Proteome of the wild-type mouse superior mesenteric artery (rows 1–405 of 2433)

The superior mesenteric artery was dissected from 14-week-old wild-type mice, stripped of adventitia and perivascular fat, and its proteins were extracted with detergent and measured by label-free mass spectrometry. These animals served as the wild-type littermate controls in a study of smooth muscle-specific deletion of the endocytic and signaling receptor LRP1.

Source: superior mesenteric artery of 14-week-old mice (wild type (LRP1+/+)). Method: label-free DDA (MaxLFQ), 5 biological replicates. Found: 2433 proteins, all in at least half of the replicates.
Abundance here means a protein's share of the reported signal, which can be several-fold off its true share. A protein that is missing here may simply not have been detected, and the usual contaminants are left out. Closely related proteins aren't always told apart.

Actg2 (Actin, gamma-enteric smooth muscle): 16%; Actb (Actin, cytoplasmic 1): 9%; Tpm2 (Tropomyosin beta chain): 3.3%; Tpm1 (Tropomyosin alpha-1 chain): 2%; Cav1 (Caveolin-1): 1.5%; Myh11 (Myosin-11): 1.4%; Tagln (Transgelin): 1.3%; Myl9 (Myosin regulatory light polypeptide 9): 1.1%; Dcn (Decorin): 1.1%; Flna (Filamin-A): 0.92%; Aoc3 (Amine oxidase [copper-containing] 3): 0.85%; Mfge8 (Lactadherin): 0.78%; H2bc7 (Histone H2B type 1-F/J/L): 0.77%; H4c1 (Histone H4): 0.73%; Vim (Vimentin): 0.71%; Actn1 (Alpha-actinin-1): 0.69%; Mfap4 (Microfibril-associated glycoprotein 4): 0.65%; Csrp1 (Cysteine and glycine-rich protein 1): 0.63%; H2ac21 (Histone H2A type 2-B): 0.6%; Lum (Lumican): 0.59%; H2az1 (Histone H2A.Z): 0.57%; Gapdh (Glyceraldehyde-3-phosphate dehydrogenase): 0.55%; Prelp (Prolargin): 0.5%; Cnn1 (Calponin-1): 0.48%; Anxa2 (Annexin A2): 0.44%; Col6a2 (Collagen alpha-2(VI) chain): 0.4%.
Ppia (Peptidyl-prolyl cis-trans isomerase A): 0.4%; Dstn (Destrin): 0.39%; Bgn (Biglycan): 0.39%; Vcl (Vinculin): 0.39%; Cyb5r3 (NADH-cytochrome b5 reductase 3): 0.38%; Ogn (Mimecan): 0.38%; Cd9 (CD9 antigen): 0.36%; Ptgis (Prostacyclin synthase): 0.35%; Myl6 (Myosin light polypeptide 6): 0.34%; Lmna (Prelamin-A/C): 0.32%; Col6a1 (Collagen alpha-1(VI) chain): 0.3%; Fmo2 (Dimethylaniline monooxygenase [N-oxide-forming] 2): 0.29%; Sorbs2 (Sorbin and SH3 domain-containing protein 2): 0.29%; Atp5f1b (ATP synthase F(1) complex catalytic subunit beta, mitochondrial): 0.29%; H3c2 (Histone H3.2): 0.28%; Col6a3 (Collagen, type VI, alpha 3): 0.28%; Slc25a4 (ADP/ATP translocase 1): 0.28%; Cald1 (Caldesmon 1): 0.28%; Itgb1 (Integrin beta-1): 0.27%; Fbln5 (Fibulin-5): 0.27%; Csrp2 (Cysteine and glycine-rich protein 2): 0.27%; Tpm3-rs7 (Tropomyosin 3, related sequence 7): 0.26%; Anxa6 (Annexin A6): 0.25%; Pgm5 (Phosphoglucomutase-like protein 5): 0.24%; Cavin1 (Caveolae-associated protein 1): 0.24%; Anxa5 (Annexin A5): 0.24%.
Fhl1 (Four and a half LIM domains protein 1): 0.23%; Gstm1 (Glutathione S-transferase Mu 1): 0.23%; Ephx1 (Epoxide hydrolase 1): 0.21%; Pkm (Pyruvate kinase PKM): 0.21%; Cav2 (Caveolin-2): 0.2%; Gnb2 (Guanine nucleotide-binding protein G(I)/G(S)/G(T) subunit beta-2): 0.2%; Hspa8 (Heat shock cognate 71 kDa protein): 0.2%; Pfn1 (Profilin-1): 0.2%; Dpep1 (Dipeptidase 1): 0.19%; Hspb1 (Heat shock protein beta-1): 0.19%; Ckb (Creatine kinase B-type): 0.19%; Rplp2 (Large ribosomal subunit protein P2): 0.19%; Fbn1 (Fibrillin-1): 0.19%; Atp5f1a (ATP synthase F(1) complex subunit alpha, mitochondrial): 0.18%; Tuba1a (Tubulin alpha-1A chain): 0.18%; Alb (Albumin): 0.18%; Tubb4a (Tubulin beta-4A chain): 0.18%; Col4a2 (Collagen alpha-2(IV) chain): 0.17%; Actn4 (Alpha-actinin-4): 0.17%; Col18a1 (Collagen alpha-1(XVIII) chain): 0.17%; Aldh2 (Aldehyde dehydrogenase, mitochondrial): 0.16%; Rab33b (Ras-related protein Rab-33B): 0.16%; Vdac1 (Non-selective voltage-gated ion channel VDAC1): 0.16%; Msn (Moesin): 0.15%; Gnb1 (Guanine nucleotide-binding protein G(I)/G(S)/G(T) subunit beta-1): 0.15%; Canx (Calnexin): 0.15%.
Rtn4 (Reticulon-4): 0.15%; Entpd2 (Ectonucleoside triphosphate diphosphohydrolase 2): 0.15%; Cd200 (OX-2 membrane glycoprotein): 0.15%; Cbr2 (Carbonyl reductase [NADPH] 2): 0.14%; Eef1a1 (Elongation factor 1-alpha 1): 0.14%; Tmem43 (Transmembrane protein 43): 0.14%; Idh2 (Isocitrate dehydrogenase [NADP], mitochondrial): 0.14%; Mdh2 (Malate dehydrogenase, mitochondrial): 0.13%; Tubb5 (Tubulin beta-5 chain): 0.13%; Col4a1 (Collagen alpha-1(IV) chain): 0.13%; Adipoq (Adiponectin): 0.13%; Gsn (Gelsolin): 0.13%; Tmem109 (Voltage-gated monoatomic cation channel TMEM109): 0.13%; Col14a1 (Collagen alpha-1(XIV) chain): 0.12%; Tgm2 (Protein-glutamine gamma-glutamyltransferase 2): 0.12%; Hspg2 (Basement membrane-specific heparan sulfate proteoglycan core protein): 0.12%; Hsp90ab1 (Heat shock protein HSP 90-beta): 0.12%; P4hb (Protein disulfide-isomerase): 0.12%; Susd2 (Sushi domain-containing protein 2): 0.12%; Cfl1 (Cofilin-1): 0.12%; Mcam (Cell surface glycoprotein MUC18): 0.12%; Vdac2 (Non-selective voltage-gated ion channel VDAC2): 0.12%; Aldoa (Fructose-bisphosphate aldolase A): 0.12%; Cdh13 (Cadherin-13): 0.12%; Postn (Periostin): 0.12%; Anxa1 (Annexin A1): 0.11%.
Mylk (Myosin light chain kinase, smooth muscle): 0.11%; Ywhaz (14-3-3 protein zeta/delta): 0.11%; Rap1b (Ras-related protein Rap-1b): 0.11%; Reep5 (Receptor expression-enhancing protein 5): 0.11%; Wdr1 (WD repeat-containing protein 1): 0.11%; Itga8 (Integrin alpha-8): 0.11%; Vdac3 (Non-selective voltage-gated ion channel VDAC3): 0.11%; Slc25a3 (Solute carrier family 25 member 3): 0.11%; Rps27a (Ubiquitin-ribosomal protein eS31 fusion protein): 0.11%; Gnai2 (Guanine nucleotide-binding protein G(i) subunit alpha-2): 0.11%; Ywhae (14-3-3 protein epsilon): 0.11%; Des (Desmin): 0.11%; Cd151 (CD151 antigen): 0.1%; Flnc (Filamin-C): 0.1%; Myl12b (Myosin regulatory light chain 12B): 0.1%; Flot1 (Flotillin-1): 0.1%; Mdh1 (Malate dehydrogenase, cytoplasmic): 0.1%; Ehd2 (EH domain-containing protein 2): 0.1%; Lamb2 (Laminin subunit beta-2): 0.099%; Rras (Ras-related protein R-Ras): 0.098%; Rpl13 (Large ribosomal subunit protein eL13): 0.097%; Gpi (Glucose-6-phosphate isomerase): 0.096%; Calr (Calreticulin): 0.094%; Myh9 (Myosin-9): 0.093%; Tubb6 (Tubulin beta-6 chain): 0.093%; Cavin3 (Caveolae-associated protein 3): 0.093%.
Crip1 (Cysteine-rich protein 1): 0.093%; Hnrnpa2b1 (Heterogeneous nuclear ribonucleoproteins A2/B1): 0.093%; Bcam (Basal cell adhesion molecule): 0.092%; Aco2 (Aconitate hydratase, mitochondrial): 0.092%; Pdlim7 (PDZ and LIM domain protein 7): 0.091%; Coro1c (Coronin-1C): 0.089%; Cacna2d1 (Voltage-dependent calcium channel subunit alpha-2/delta-1): 0.087%; Atp5mf (ATP synthase F(0) complex subunit f, mitochondrial): 0.087%; Fn1 (Fibronectin): 0.083%; Hspa5 (Endoplasmic reticulum chaperone BiP): 0.082%; Aspn (Asporin): 0.082%; Cd81 (CD81 antigen): 0.081%; Nptn (Neuroplastin): 0.081%; Ahnak (AHNAK nucleoprotein (desmoyokin)): 0.081%; Rtn1 (Reticulon-1): 0.081%; Cap1 (Adenylyl cyclase-associated protein 1): 0.08%; Tln1 (Talin-1): 0.08%; Col1a1 (Collagen alpha-1(I) chain): 0.08%; Col15a1 (Collagen alpha-1(XV) chain): 0.079%; Dpysl3 (Dihydropyrimidinase-related protein 3): 0.079%; Rab1a (Ras-related protein Rab-1A): 0.078%; Ppib (Peptidyl-prolyl cis-trans isomerase B): 0.077%; Cs (Citrate synthase, mitochondrial): 0.076%; Got2 (Aspartate aminotransferase, mitochondrial): 0.076%; Pdia3 (Protein disulfide-isomerase A3): 0.075%; H1-2 (Histone H1.2): 0.075%.
Smtn (Smoothelin): 0.074%; Hsd11b1 (11-beta-hydroxysteroid dehydrogenase 1): 0.074%; Tmed10 (Transmembrane emp24 domain-containing protein 10): 0.073%; Arf3 (ADP-ribosylation factor 3): 0.072%; Atl3 (Atlastin-3): 0.071%; Cse1l (Exportin-2): 0.07%; Thy1 (Thy-1 membrane glycoprotein): 0.07%; Eno1 (Alpha-enolase): 0.07%; Rtn3 (Reticulon-3): 0.07%; Arl6ip5 (PRA1 family protein 3): 0.07%; Slc25a5 (ADP/ATP translocase 2): 0.067%; Cltc (Clathrin heavy chain 1): 0.067%; Lmod1 (Leiomodin-1): 0.066%; Cd47 (Leukocyte surface antigen CD47): 0.066%; Marveld1 (MARVEL domain-containing protein 1): 0.066%; Slc25a1 (Tricarboxylate transport protein, mitochondrial): 0.065%; Ergic3 (Endoplasmic reticulum-Golgi intermediate compartment protein 3): 0.065%; Slmap (Sarcolemmal membrane-associated protein): 0.064%; Nid1 (Nidogen-1): 0.063%; Parva (Alpha-parvin): 0.062%; Tspo (Translocator protein): 0.062%; Serpinc1 (Antithrombin-III): 0.062%; Serpinh1 (Serpin H1): 0.06%; Actr3 (Actin-related protein 3): 0.06%; H1-0 (Histone H1.0): 0.06%; Atp2a2 (Sarcoplasmic/endoplasmic reticulum calcium ATPase 2): 0.059%.
Tpi1 (Triosephosphate isomerase): 0.059%; Atp1b3 (Sodium/potassium-transporting ATPase subunit beta-3): 0.059%; Rab5c (Ras-related protein Rab-5C): 0.058%; Glud1 (Glutamate dehydrogenase 1, mitochondrial): 0.057%; Scarb2 (Lysosome membrane protein 2): 0.057%; Prdx1 (Peroxiredoxin-1): 0.057%; Oat (Ornithine aminotransferase, mitochondrial): 0.054%; Cd63 (CD63 antigen): 0.054%; Pdlim3 (PDZ and LIM domain protein 3): 0.054%; Lamp1 (Lysosome-associated membrane glycoprotein 1): 0.054%; Atp1a1 (Sodium/potassium-transporting ATPase subunit alpha-1): 0.053%; Mettl7a1 (Methyltransferase-like 7A1): 0.052%; Hspd1 (60 kDa heat shock protein, mitochondrial): 0.052%; Maob (Amine oxidase [flavin-containing] B): 0.052%; Rsu1 (Ras suppressor protein 1): 0.052%; Rab7a (Ras-related protein Rab-7a): 0.052%; Uqcrc2 (Cytochrome b-c1 complex subunit 2, mitochondrial): 0.052%; Gdi2 (Rab GDP dissociation inhibitor beta): 0.051%; Myo1c (Unconventional myosin-Ic): 0.051%; Rac1 (Ras-related C3 botulinum toxin substrate 1): 0.051%; Oxct1 (Succinyl-CoA:3-ketoacid coenzyme A transferase 1, mitochondrial): 0.051%; Capza2 (F-actin-capping protein subunit alpha-2): 0.051%; Entpd1 (Ectonucleoside triphosphate diphosphohydrolase 1): 0.05%; Nme2 (Nucleoside diphosphate kinase B): 0.05%; Rab10 (Ras-related protein Rab-10): 0.05%; Anxa4 (Annexin A4): 0.05%.
Fermt2 (Fermitin family homolog 2): 0.049%; Anxa3 (Annexin A3): 0.049%; Mtco2 (Cytochrome c oxidase subunit 2): 0.049%; Plec (Plectin): 0.049%; Palld (Palladin): 0.048%; Efemp1 (EGF-containing fibulin-like extracellular matrix protein 1): 0.048%; Ywhab (14-3-3 protein beta/alpha): 0.047%; Col1a2 (Collagen alpha-2(I) chain): 0.047%; Acat1 (Acetyl-CoA acetyltransferase, mitochondrial): 0.047%; Hbb-bs (Beta-globin): 0.046%; Rps7 (Small ribosomal subunit protein eS7): 0.046%; Tagln2 (Transgelin-2): 0.046%; Capn2 (Calpain-2 catalytic subunit): 0.046%; Hspa1a (Heat shock 70 kDa protein 1A): 0.045%; Anxa11 (Annexin A11): 0.045%; Rab6a (Ras-related protein Rab-6A): 0.045%; Hsp90b1 (Endoplasmin): 0.045%; Pdlim1 (PDZ and LIM domain protein 1): 0.045%; Arhgdia (Rho GDP-dissociation inhibitor 1): 0.045%; Pgam1 (Phosphoglycerate mutase 1): 0.045%; Pgk1 (Phosphoglycerate kinase 1): 0.045%; Pygb (Glycogen phosphorylase, brain form): 0.044%; Ran (GTP-binding nuclear protein Ran): 0.044%; Acadl (Long-chain specific acyl-CoA dehydrogenase, mitochondrial): 0.044%; Tns1 (Tensin-1): 0.044%; Ldha (L-lactate dehydrogenase A chain): 0.044%.
Fgg (Fibrinogen gamma chain): 0.044%; Hsp90aa1 (Heat shock protein HSP 90-alpha): 0.043%; Ppp1cb (Serine/threonine-protein phosphatase PP1-beta catalytic subunit): 0.043%; Rab11b (Ras-related protein Rab-11B): 0.043%; Gpx3 (Glutathione peroxidase 3): 0.042%; Atp5po (ATP synthase peripheral stalk subunit OSCP, mitochondrial): 0.042%; Gnaq (Guanine nucleotide-binding protein G(q) subunit alpha): 0.042%; Myadm (Myeloid-associated differentiation marker): 0.042%; Dpt (Dermatopontin): 0.042%; Acadvl (Very long-chain specific acyl-CoA dehydrogenase, mitochondrial): 0.042%; Bcap31 (B-cell receptor-associated protein 31): 0.041%; C5 (Complement C5): 0.041%, seen in 4 of 5; Ilk (Scaffold protein ILK): 0.041%; Dpysl2 (Dihydropyrimidinase-related protein 2): 0.041%; Prdx4 (Peroxiredoxin-4): 0.041%; Nnt (NAD(P) transhydrogenase, mitochondrial): 0.04%; Atp1a3 (Sodium/potassium-transporting ATPase subunit alpha-3): 0.04%; Atp2b4 (Plasma membrane calcium-transporting ATPase 4): 0.04%; Col6a5 (Collagen alpha-5(VI) chain): 0.04%; Dld (Dihydrolipoyl dehydrogenase, mitochondrial): 0.04%; Arpc1b (Actin-related protein 2/3 complex subunit 1B): 0.039%; S100a6 (Protein S100-A6): 0.039%; Hadhb (Trifunctional enzyme subunit beta, mitochondrial): 0.039%; Sptbn1 (Spectrin beta chain, non-erythrocytic 1): 0.039%; Vcp (Transitional endoplasmic reticulum ATPase): 0.039%; Rpn1 (Dolichyl-diphosphooligosaccharide--protein glycosyltransferase subunit 1): 0.038%.
Tmed2 (Transmembrane emp24 domain-containing protein 2): 0.038%; Lpp (Lipoma-preferred partner homolog): 0.038%; Atp5mg (ATP synthase F(0) complex subunit g, mitochondrial): 0.037%; Sypl1 (Synaptophysin-like protein 1): 0.037%; Sgce (Epsilon-sarcoglycan): 0.037%; Igfbp7 (Insulin-like growth factor-binding protein 7): 0.037%; Ppp1r12a (Protein phosphatase 1 regulatory subunit 12A): 0.037%; Efhd2 (EF-hand domain-containing protein D2): 0.037%; Sspn (Sarcospan): 0.037%; Rhoa (Transforming protein RhoA): 0.037%; Rrbp1 (Ribosome-binding protein 1): 0.037%; Pgrmc1 (Membrane-associated progesterone receptor component 1): 0.037%; Ltbp4 (Latent-transforming growth factor beta-binding protein 4): 0.036%; Arl8b (ADP-ribosylation factor-like protein 8B): 0.036%; Sfxn3 (Sideroflexin-3): 0.036%; Eef2 (Elongation factor 2): 0.036%; Sptan1 (Spectrin alpha chain, non-erythrocytic 1): 0.036%; Endod1 (Endonuclease domain-containing 1 protein): 0.036%; Mapk14 (Mitogen-activated protein kinase 14): 0.036%; Chchd3 (MICOS complex subunit Mic19): 0.036%; Tnxb (Tenascin XB): 0.036%; Capzb (F-actin-capping protein subunit beta): 0.036%; Zyx (Zyxin): 0.035%; Rps10 (Small ribosomal subunit protein eS10): 0.035%; Ddost (Dolichyl-diphosphooligosaccharide--protein glycosyltransferase 48 kDa subunit): 0.035%; Hnrnpa3 (Heterogeneous nuclear ribonucleoprotein A3): 0.035%.
Itgav (Integrin alpha-V): 0.035%; Tgfbi (Transforming growth factor-beta-induced protein ig-h3): 0.035%; Fblim1 (Filamin-binding LIM protein 1): 0.035%; Lamc1 (Laminin subunit gamma-1): 0.035%; Cox4i1 (Cytochrome c oxidase subunit 4 isoform 1, mitochondrial): 0.034%; Pdha1 (Pyruvate dehydrogenase E1 component subunit alpha, somatic form, mitochondrial): 0.034%; Uqcr10 (Cytochrome b-c1 complex subunit 9): 0.034%; Glg1 (Golgi apparatus protein 1): 0.034%; Cds2 (Phosphatidate cytidylyltransferase 2): 0.034%; Arpc4 (Actin-related protein 2/3 complex subunit 4): 0.033%; Myof (Myoferlin): 0.033%; Cycs (Cytochrome c, somatic): 0.033%; Etfb (Electron transfer flavoprotein subunit beta): 0.033%; Tpm3 (Tropomyosin alpha-3 chain): 0.033%, seen in 4 of 5; Lmcd1 (LIM and cysteine-rich domains protein 1): 0.033%; Rab2a (Ras-related protein Rab-2A): 0.033%; Atp5f1c (ATP synthase F(1) complex subunit gamma, mitochondrial): 0.033%; Esyt1 (Extended synaptotagmin-1): 0.033%; Vtn (Vitronectin): 0.033%; Tuba4a (Tubulin alpha-4A chain): 0.033%; Vat1 (Synaptic vesicle membrane protein VAT-1 homolog): 0.033%; Aldh6a1 (Methylmalonate-semialdehyde/malonate-semialdehyde dehydrogenase [acylating], mitochondrial): 0.033%; Ssr4 (Translocon-associated protein subunit delta): 0.033%; Lmnb1 (Lamin-B1): 0.033%; Cisd1 (CDGSH iron-sulfur domain-containing protein 1): 0.033%; Rpl34 (Large ribosomal subunit protein eL34): 0.032%.
Apmap (Adipocyte plasma membrane-associated protein): 0.032%; Svil (Supervillin): 0.032%; Arpc2 (Actin-related protein 2/3 complex subunit 2): 0.032%; Fmo1 (Flavin-containing monooxygenase 1): 0.032%; Actr2 (Actin-related protein 2): 0.032%; Snrnp200 (U5 small nuclear ribonucleoprotein 200 kDa helicase): 0.032%; Gstm2 (Glutathione S-transferase Mu 2): 0.032%; Gstp1 (Glutathione S-transferase P 1): 0.032%; Ehd4 (EH domain-containing protein 4): 0.032%; Plin4 (Perilipin-4): 0.031%; Tf (Serotransferrin): 0.031%; Lims1 (LIM and senescent cell antigen-like-containing domain protein 1): 0.031%; Hmgb1 (High mobility group protein B1): 0.031%; Cd36 (Platelet glycoprotein 4): 0.031%; Synm (Synemin): 0.031%; Atp5pb (ATP synthase peripheral stalk subunit b, mitochondrial): 0.031%; Sec61b (Protein transport protein Sec61 subunit beta): 0.031%; Fgb (Fibrinogen beta chain): 0.031%; Etfa (Electron transfer flavoprotein subunit alpha, mitochondrial): 0.031%; Hpx (Hemopexin): 0.031%; Sod3 (Extracellular superoxide dismutase [Cu-Zn]): 0.03%; Pon3 (Serum paraoxonase/lactonase 3): 0.03%; Maoa (Amine oxidase [flavin-containing] A): 0.03%; Gpx1 (Glutathione peroxidase 1): 0.03%; Ahnak2 (AHNAK nucleoprotein 2): 0.03%; Npm1 (Nucleophosmin): 0.03%.
Ywhag (14-3-3 protein gamma): 0.03%; Niban1 (Protein Niban 1): 0.03%; Prdx2 (Peroxiredoxin-2): 0.029%; Hadh (Hydroxyacyl-coenzyme A dehydrogenase, mitochondrial): 0.029%; Tmed9 (Transmembrane emp24 domain-containing protein 9): 0.029%; Cpne3 (Copine-3): 0.029%; Pnpla8 (Calcium-independent phospholipase A2-gamma): 0.029%, seen in 4 of 5; Gpd2 (Glycerol-3-phosphate dehydrogenase, mitochondrial): 0.029%; Cox6c (Cytochrome c oxidase subunit 6C): 0.029%; Decr1 (2,4-dienoyl-CoA reductase [(3E)-enoyl-CoA-producing], mitochondrial): 0.029%; Hsd17b10 (3-hydroxyacyl-CoA dehydrogenase type-2): 0.029%; Lgals1 (Galectin-1): 0.029%; Cspg4 (Chondroitin sulfate proteoglycan 4): 0.029%; Fga (Fibrinogen alpha chain): 0.029%; H2-L (H-2 class I histocompatibility antigen, L-D alpha chain): 0.029%; Fundc2 (FUN14 domain-containing protein 2): 0.029%; Ppp1r12b (Protein phosphatase 1 regulatory subunit 12B): 0.028%; Ogdh (2-oxoglutarate dehydrogenase complex component E1): 0.028%; Etfdh (Electron transfer flavoprotein-ubiquinone oxidoreductase, mitochondrial): 0.028%; Fkbp1a (Peptidyl-prolyl cis-trans isomerase FKBP1A): 0.028%; Lman2 (Vesicular integral-membrane protein VIP36): 0.028%; Cdc37 (Hsp90 co-chaperone Cdc37): 0.028%; Serpina1a (Alpha-1-antitrypsin 1-1): 0.028%; P2rx1 (P2X purinoceptor 1): 0.028%; Rbp1 (Retinol-binding protein 1): 0.028%; Cdc42 (Cell division control protein 42 homolog): 0.028%.
Apoh (Beta-2-glycoprotein 1): 0.028%; Fmo3 (Flavin-containing monooxygenase 3): 0.028%; Pdhb (Pyruvate dehydrogenase E1 component subunit beta, mitochondrial): 0.028%; Sgcd (Delta-sarcoglycan): 0.027%; Mgst1 (Microsomal glutathione S-transferase 1): 0.027%; Gna13 (Guanine nucleotide-binding protein subunit alpha-13): 0.027%; Tkt (Transketolase): 0.027%; F13a1 (Coagulation factor XIII A chain): 0.027%; Psma7 (Proteasome subunit alpha type-7): 0.027%; Hk1 (Hexokinase-1): 0.027%; Hadha (Trifunctional enzyme subunit alpha, mitochondrial): 0.027%; Suclg1 (Succinate--CoA ligase [ADP/GDP-forming] subunit alpha, mitochondrial): 0.027%; Praf2 (PRA1 family protein 2): 0.027%; Cr1l (Complement component receptor 1-like protein): 0.027%; Dag1 (Dystroglycan 1): 0.027%; Rps18-ps5 (40S ribosomal protein S18): 0.027%; Stt3a (Dolichyl-diphosphooligosaccharide--protein glycosyltransferase subunit STT3A): 0.027%; Ace (Angiotensin-converting enzyme): 0.026%; Tmpo (Lamina-associated polypeptide 2, isoforms alpha/zeta): 0.026%; Phb2 (Prohibitin-2): 0.026%; Synpo2 (Synaptopodin-2): 0.026%; Ssr1 (Translocon-associated protein subunit alpha): 0.026%; Sdhb (Succinate dehydrogenase [ubiquinone] iron-sulfur subunit, mitochondrial): 0.026%; Rack1 (Small ribosomal subunit protein RACK1): 0.026%; Tgfb1i1 (Transforming growth factor beta-1-induced transcript 1 protein): 0.026%; Dlst (Dihydrolipoyllysine-residue succinyltransferase component of 2-oxoglutarate dehydrogenase complex, mitochondrial): 0.026%.
Aldh3a2 (Aldehyde dehydrogenase family 3 member A2): 0.026%; Col6a6 (Collagen alpha-6(VI) chain): 0.025%; Pdgfrb (Platelet-derived growth factor receptor beta): 0.025%; Ncam1 (Neural cell adhesion molecule 1): 0.025%; Pcyox1 (Prenylcysteine oxidase 1): 0.025%; Mtch2 (Mitochondrial carrier homolog 2): 0.025%; Uqcrfs1 (Cytochrome b-c1 complex subunit Rieske, mitochondrial): 0.025%; Pls3 (Plastin-3): 0.025%; Sucla2 (Succinate--CoA ligase [ADP-forming] subunit beta, mitochondrial): 0.025%; Iqgap1 (Ras GTPase-activating-like protein IQGAP1): 0.025%; Atp6v0a1 (V-type proton ATPase 116 kDa subunit a 1): 0.025%; Vapa (Vesicle-associated membrane protein-associated protein A): 0.025%; Itga5 (Integrin alpha-5): 0.025%; Septin7 (Septin-7): 0.025%; Gnas (Guanine nucleotide-binding protein G(s) subunit alpha isoforms XLas): 0.025%.

The most abundant proteins are those of the smooth muscle contractile apparatus: enteric gamma-actin, tropomyosins, smooth muscle myosin heavy chain (Myh11), transgelin, the regulatory light chain Myl9 and calponin. Small leucine-rich proteoglycans of the arterial wall (decorin, lumican, biglycan, prolargin, mimecan), collagen VI and the elastic-fibre proteins Mfap4 and fibulin-5 are also prominent. Caveolin-1 and the smooth-muscle amine oxidase Aoc3 rank high, consistent with the caveolae-rich membranes of vascular smooth muscle.